# Metabolites identified in dried parsley (Petroselinum crispum) by LC-MS/MS

Dried parsley leaf was extracted with ethanol and analysed by reversed-phase LC-MS/MS in positive ion mode. Compounds were identified by library matching of their fragment spectra. Parsley belongs to the carrot family (Apiaceae), which is known for making furanocoumarins.

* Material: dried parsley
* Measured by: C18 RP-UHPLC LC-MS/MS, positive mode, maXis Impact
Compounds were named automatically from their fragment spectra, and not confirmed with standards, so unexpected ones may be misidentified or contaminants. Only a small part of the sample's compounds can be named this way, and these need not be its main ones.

* Isopimpinellin
* Loliolide
* Oxypeucedanin
* Phenylalanine
* Tryptophan
* Tyrosine
* Xanthurenic acid

Isopimpinellin and oxypeucedanin are linear furanocoumarins characteristic of the Apiaceae. These compounds can sensitise skin to sunlight.